TG 14:1_16:1_18:0

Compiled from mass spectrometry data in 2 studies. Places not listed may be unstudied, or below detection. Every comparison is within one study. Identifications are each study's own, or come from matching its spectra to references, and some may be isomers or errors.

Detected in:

* breast milk (Homo sapiens) | 1 study
* heart (Mus musculus) | 1 study
* blood plasma (Mus musculus) | 1 study